PEF1, Penta-EF-hand domain containing 1, Canis lupus

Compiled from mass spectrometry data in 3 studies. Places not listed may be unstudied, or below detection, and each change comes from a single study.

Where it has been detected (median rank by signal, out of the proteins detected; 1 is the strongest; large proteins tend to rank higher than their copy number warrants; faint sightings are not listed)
endothelial colony-forming cells  no. 1700 of 7200 (1 study)

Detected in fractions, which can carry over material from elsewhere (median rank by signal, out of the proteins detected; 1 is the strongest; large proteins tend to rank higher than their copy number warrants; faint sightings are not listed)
dog uterine stromal cells, extracellular vesicles  no. 360 of 2200 (1 study)

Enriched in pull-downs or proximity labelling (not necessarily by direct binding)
streptavidin pull-downs of APEX2 proximity-labelled proteins from MDCK-II cells | Pals1-APEX2-EGFP (0 min) vs NES-APEX2 control | 2.6× (n=4)